== Cytochrome c oxidase assembly factor 3 (CELE_F35D11.5) in Caenorhabditis elegans [Q20033] ==

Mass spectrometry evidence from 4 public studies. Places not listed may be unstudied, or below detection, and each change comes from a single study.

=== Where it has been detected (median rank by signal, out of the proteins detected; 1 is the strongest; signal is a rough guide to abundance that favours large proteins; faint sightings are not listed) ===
* whole body — #2400 of 5100 (3 studies, 2200 to 3000)
* young adult — #3100 of 5400 (1 study)

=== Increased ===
* ncl-1 RNAi vs control RNAi at adult day 2, in whole adult Caenorhabditis elegans worms fed E. coli HT115: 1.6x (n=5)

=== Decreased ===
* day 15 vs day 1 of adulthood, wild type, in whole adult C. elegans worms: 2x (n=4)